BP0189, Uncharacterized protein, Bordetella pertussis [Q7W0E9]

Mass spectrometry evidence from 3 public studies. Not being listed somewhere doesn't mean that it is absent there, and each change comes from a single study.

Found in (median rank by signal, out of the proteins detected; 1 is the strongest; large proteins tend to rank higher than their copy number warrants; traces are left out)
• cultured cells; rank 1200 of 1900 (2 studies, 980 to 1500)

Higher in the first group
• Bordetella pertussis Tohama I cultured in Steiner-Scholte medium; iron-depleted vs iron-replete medium, wild type: quantified only in WT iron-depleted (n=4)
• Bordetella pertussis Tohama I cells grown in Stainer-Scholte medium; 50 mM MgSO4 modulating conditions vs non-modulating conditions, in wild type: 4.6-fold (n=5)

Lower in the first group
• Bordetella pertussis Tohama I cultured in Steiner-Scholte medium; hfq deletion vs wild type, both in iron-depleted medium: quantified only in WT iron-depleted (n=4)